# nap1l4b – Nucleosome assembly protein 1-like 4b, Danio rerio

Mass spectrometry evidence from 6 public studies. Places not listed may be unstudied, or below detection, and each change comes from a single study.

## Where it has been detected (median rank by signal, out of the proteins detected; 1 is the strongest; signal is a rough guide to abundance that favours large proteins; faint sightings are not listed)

• sperm — rank 730 of 4700 (1 study)
• eye — rank 1100 of 2700 (1 study)
• larval trunk — rank 1600 of 5700 (1 study)
• atrium — rank 1600 of 5300 (1 study)
• ventricle — rank 1700 of 5000 (1 study)
• larva — rank 2400 of 6000 (1 study)
• liver — rank 3100 of 5200 (1 study)